Ndufb5 NADH dehydrogenase [ubiquinone] 1 beta subcomplex subunit 5, mitochondrial, Rattus norvegicus [D4A565]

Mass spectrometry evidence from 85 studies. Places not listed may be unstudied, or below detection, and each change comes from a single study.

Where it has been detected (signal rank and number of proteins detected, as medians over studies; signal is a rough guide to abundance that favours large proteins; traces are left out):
heart; no. 220 of 4200 (9 studies, middle half 180 to 400)
left ventricle; no. 270 of 5400 (1 study)
cerebral cortex; no. 240 of 3900 (1 study)
heart left ventricle; no. 230 of 3000 (6 studies, 100 to 680)
atrial cardiomyocytes; no. 280 of 4400 (1 study)
kidney tubules; no. 380 of 5900 (1 study)
cerebellar white matter; no. 380 of 4900 (1 study)
cerebellum molecular layer; no. 390 of 5100 (1 study)
right ventricle; no. 480 of 5300 (1 study)
nucleus accumbens; no. 540 of 5900 (2 studies, 520 to 560)
kidney; no. 620 of 6200 (4 studies, 360 to 820)
glomerulus; no. 630 of 6200 (1 study)
spinal cord; no. 770 of 6700 (2 studies, 570 to 970)
tibialis anterior muscle; no. 240 of 640 (1 study)
frontal cortex; no. 760 of 5800 (2 studies, 650 to 860)
brain; no. 590 of 3300 (5 studies, 360 to 1300)
R28 cells; no. 680 of 4200 (1 study)
primitive heart tube; no. 930 of 7100 (1 study)
skeletal muscle; no. 660 of 3400 (1 study)
INS-1E cells; no. 910 of 6300 (2 studies, 770 to 1000)
liver; no. 720 of 3700 (7 studies, 570 to 1200)
right atrium; no. 940 of 5700 (1 study)
left atrium; no. 940 of 5600 (1 study)
plantaris muscle; no. 420 of 1100 (1 study)
primary hepatocytes; no. 580 of 2200 (1 study)
hippocampus; no. 880 of 4400 (9 studies, middle half 640 to 940)
cardiomyocytes; no. 920 of 4000 (3 studies, 370 to 2700)
medial amygdala; no. 1000 of 4500 (1 study)
heart primordium; no. 1400 of 7200 (1 study)
neocortex; no. 950 of 3300 (1 study)
trigeminal ganglion; no. 1200 of 4800 (1 study)
spinal dorsal horn; no. 750 of 1700 (1 study)
cortical neurons; no. 1100 of 3300 (2 studies, 740 to 1400)
bone marrow mesenchymal stromal cells; no. 1600 of 7300 (1 study)
spermatocytes; no. 1200 of 4300 (1 study)
submandibular gland; no. 1500 of 4700 (1 study)
NR8383 cells; no. 1800 of 6000 (1 study)
biotube graft; no. 950 of 1600 (1 study)
oligodendrocyte precursor cells; no. 1400 of 3400 (1 study)
INS-1 cells; no. 1800 of 5000 (1 study)
testis; no. 1700 of 4400 (2 studies, 990 to 2400)
spermatids; no. 1800 of 4200 (1 study)
medial prefrontal cortex; no. 1800 of 4500 (1 study)
cochlea; no. 1200 of 2000 (1 study)
cultured neuronal cells; no. 2200 of 6300 (1 study)
neurointermediate lobe of pituitary; no. 2700 of 7400 (2 studies)
cardiomyocyte-neuron co-culture; no. 1600 of 2500 (1 study)
PC12 cells; no. 2000 of 3600 (1 study)
astrocytes; no. 2100 of 3700 (1 study)
cardiac fibroblasts; no. 1900 of 2800 (1 study)
Sertoli cells; no. 2400 of 4400 (1 study)
RCS cells; no. 2300 of 3400 (1 study)
lung; no. 4600 of 7600 (2 studies, 2600 to 6600)

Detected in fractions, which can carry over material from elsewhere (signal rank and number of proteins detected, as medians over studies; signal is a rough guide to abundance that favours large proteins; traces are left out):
INS-1E cells, nucleus; no. 330 of 9300 (1 study)
kidney, mitochondria; no. 140 of 810 (1 study)
hippocampus, synaptoneurosomes; no. 320 of 3800 (1 study)
right ventricle, mitochondria; no. 260 of 2500 (1 study)
frontal cortex, synaptosomes; no. 440 of 6700 (1 study)
hippocampus, synaptosomes; no. 290 of 2100 (1 study)
heart, mitochondria; no. 220 of 790 (1 study)
INS-1E cells, membranes; no. 750 of 9300 (1 study)
striatum, membranes; no. 610 of 2400 (1 study)
liver, microsomes; no. 1600 of 5400 (1 study)

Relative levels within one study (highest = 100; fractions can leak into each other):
left ventricle 100, right ventricle 45, right atrium 15, left atrium 13
kidney 100, skeletal muscle 94, testis 17, lung 14
kidney 100, brain 94, liver 44, testis 33
tumor cell spheroids 100, microvascular fragment spheroids 96, angiotumoroids 45
fractions of INS-1E cells: nucleus 100, membranes 25, whole 18

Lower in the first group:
angiotumoroids of primary rat breast tumor cells co-cultured with adipose-derived microvascular fragments in low-attachment culture vs spheroids of primary rat breast tumor cells grown in low-attachment culture; angiotumoroid (tumor cells plus microvascular fragments) vs tumor cell spheroid: 2.1x (n=4)
angiotumoroids of primary rat breast tumor cells co-cultured with adipose-derived microvascular fragments in low-attachment culture vs spheroids of rat adipose-derived microvascular fragments grown in low-attachment culture; angiotumoroid (tumor cells plus microvascular fragments) vs microvascular fragment spheroid: 2.1x (n=4)
left ventricle myocardium of adult Wistar rats; supravalvar aortic stenosis vs sham control, both sedentary: 1.5x (n=10)
neonatal rat ventricular myocytes in culture; Tbx18 transduction vs GFP transduction: 1.3x (n=5)

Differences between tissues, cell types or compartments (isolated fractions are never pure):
Rattus norvegicus; brain vs liver: 2.1x higher (n=3)
Rattus norvegicus; cardiac fibroblasts vs cardiomyocytes: 4.8x lower (n=3)
Rattus norvegicus INS-1E cells; nucleus vs total lysate: 5.3x higher (n=3)
Rattus norvegicus; kidney vs liver: 2.1x higher (n=3)
Rattus norvegicus; tubules vs glomeruli, after ex vivo perifusion: 2.5x higher (n=3)
heart tissue of rats; left atrium vs left ventricle: 7.2x lower (n=3)
Rattus norvegicus; lung vs kidney: 7.5x lower (n=4)
heart tissue of rats; right atrium vs right ventricle: 3x lower (n=3)
Rattus norvegicus; testis vs kidney: 5.5x lower (n=4)